## Isocitrate dehydrogenase [NAD] subunit alpha, mitochondrial (IDH3A) in Sus scrofa

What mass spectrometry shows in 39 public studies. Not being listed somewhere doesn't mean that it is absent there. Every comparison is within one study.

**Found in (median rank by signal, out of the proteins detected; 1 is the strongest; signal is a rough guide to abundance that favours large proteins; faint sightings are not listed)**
* left ventricle; no. 49 of 5000 (1 study)
* right ventricle; no. 57 of 5000 (1 study)
* left atrium; no. 69 of 5200 (1 study)
* right atrium; no. 69 of 5200 (1 study)
* heart left ventricle; no. 82 of 2400 (2 studies, 66 to 99)
* cerebral cortex; no. 130 of 4600 (1 study)
* oocytes; no. 91 of 1700 (1 study)
* fermented sausage (Sus scrofa with Lactococcus lactis); no. 99 of 1900 (1 study)
* granulosa cells; no. 160 of 3700 (2 studies, 110 to 200)
* caudate nucleus; no. 220 of 5100 (1 study)
* heart; no. 130 of 1700 (3 studies, 120 to 140)
* sperm; no. 150 of 1700 (1 study)
* heart; no. 140 of 1400 (1 study)
* breast; no. 190 of 2200 (1 study)
* longissimus dorsi muscle; no. 290 of 5100 (1 study)
* skeletal muscle (upper arm); no. 170 of 1600 (1 study)
* skeletal muscle (thigh); no. 180 of 1700 (1 study)
* sperm; no. 190 of 1800 (1 study)
* skeletal muscle; no. 190 of 1800 (4 studies, 170 to 300)
* pancreatic ductal organoids; no. 480 of 8300 (1 study)
* anterior pituitary cells; no. 520 of 6400 (1 study)
* IPEC-J2 cells (Sus scrofa with Salmonella enterica); no. 310 of 2100 (1 study)
* biceps femoris muscle; no. 210 of 910 (1 study)
* triceps brachii muscle; no. 220 of 950 (1 study)
* IPEC-J2 cells; no. 350 of 2000 (1 study)
* adenohypophysis; no. 400 of 2600 (1 study)
* jejunum; no. 540 of 3500 (1 study)
* cecum; no. 580 of 3500 (1 study)
* ileum; no. 570 of 3300 (1 study)
* duodenum; no. 590 of 3500 (1 study)
* pituitary gland; no. 810 of 6400 (1 study)
* jejunum; no. 370 of 1300 (1 study)
* peripheral blood mononuclear cells; no. 540 of 2800 (1 study)
* pancreas; no. 820 of 6500 (2 studies, 710 to 940)
* vocal fold; no. 430 of 1600 (1 study)
* jejunum (Sus scrofa domesticus with Porcine epidemic diarrhea virus); no. 400 of 1300 (1 study)
* lung; no. 770 of 4600 (1 study)
* bladder urothelium; no. 280 of 490 (1 study)
* distal colon; no. 710 of 3200 (1 study)
* lung; no. 830 of 4200 (2 studies, 600 to 1100)
* muscle satellite cells; no. 660 of 2700 (1 study)
* glomerulus; no. 480 of 1400 (1 study)
* lung lower lobe; no. 800 of 3200 (1 study)
* liver; no. 1100 of 5600 (1 study)
* lung upper lobe; no. 780 of 2900 (1 study)
* kidney; no. 850 of 3300 (1 study)
* stomach pylorus; no. 840 of 3000 (1 study)
* artery; no. 710 of 2100 (1 study)
* airway leukocytes; no. 780 of 2400 (1 study)
* skeletal muscle; no. 460 of 780 (1 study)
* small intestine submucosa; no. 610 of 1300 (1 study)
* endometrium; no. 1300 of 5100 (1 study)
* proximal colon; no. 1100 of 3500 (1 study)
* stomach fundus; no. 1600 of 2400 (1 study)

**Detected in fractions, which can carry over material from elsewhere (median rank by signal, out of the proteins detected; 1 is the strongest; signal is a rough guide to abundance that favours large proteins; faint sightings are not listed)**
* breast, decellularized extracellular matrix; no. 310 of 1300 (1 study)
* artery, decellularized extracellular matrix; no. 630 of 2400 (1 study)

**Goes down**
* skeletal muscle of domestic pigs | DMD exon 52 deletion vs wild type, younger than 1 week | 2× (n=4)
* skeletal muscle (tibialis cranialis) of 3.5-month-old pigs | Duchenne muscular dystrophy model (DMD exon 52 deletion) vs wild type | 2.2× (n=3)